itgav, Integrin alpha V, Danio rerio

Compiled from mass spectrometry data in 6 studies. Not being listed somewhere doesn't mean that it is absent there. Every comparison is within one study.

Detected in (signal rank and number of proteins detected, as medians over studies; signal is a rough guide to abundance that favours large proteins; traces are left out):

* larval trunk  rank 830 of 5700 (1 study)
* gastrointestinal tract  rank 750 of 1700 (1 study)
* eye  rank 1200 of 2700 (1 study)
* larva  rank 2200 of 6000 (1 study)
* sperm  rank 2300 of 4700 (1 study)
* PAC2 cells  rank 3500 of 6400 (1 study)